Title: AZI1 5-azacytidine induced 1 in Homo sapiens

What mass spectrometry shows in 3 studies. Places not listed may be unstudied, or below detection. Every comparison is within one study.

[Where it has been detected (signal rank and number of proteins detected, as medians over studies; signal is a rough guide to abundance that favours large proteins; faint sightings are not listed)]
  LM2 cells — rank 1400 of 7400 (1 study)
  GAMG cells — rank 3000 of 7400 (1 study)
  PC-3 cells — rank 3600 of 7500 (1 study)
  RKO cells — rank 3600 of 7400 (1 study)
  HaCaT cells — rank 3900 of 8400 (1 study)
  MCF7 cells — rank 4300 of 8300 (1 study)
  HepG2 cells — rank 4400 of 7800 (1 study)
  U-87 MG cells — rank 4300 of 7400 (1 study)

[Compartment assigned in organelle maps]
  centrosome — HEK293 cells